**Immunoglobulin heavy variable 3-21 (IGHV3-21), Homo sapiens [A0A0B4J1V1]**

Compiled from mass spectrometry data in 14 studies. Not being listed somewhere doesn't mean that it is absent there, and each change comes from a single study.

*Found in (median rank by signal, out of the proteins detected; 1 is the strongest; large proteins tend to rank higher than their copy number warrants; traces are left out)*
• bronchoalveolar lavage fluid — no. 300 of 3300 (2 studies, 160 to 440)
• synovial fluid — no. 120 of 180 (1 study)
• blood plasma — no. 200 of 510 (7 studies, 45 to 400)
• surgical drain fluid — no. 610 of 1700 (1 study)
• interventricular septum — no. 1600 of 5400 (1 study)
• melanoma — no. 2800 of 7300 (1 study)

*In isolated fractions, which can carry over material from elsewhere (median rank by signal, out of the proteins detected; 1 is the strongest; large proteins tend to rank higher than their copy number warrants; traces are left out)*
• ascites, soluble fraction — no. 73 of 380 (1 study)
• ascites, extracellular vesicles — no. 250 of 1500 (1 study)

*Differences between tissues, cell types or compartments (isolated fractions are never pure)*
• Homo sapiens ascites | EV-rich SEC fraction vs bulk protein SEC fraction | 7.8-fold lower (n=12)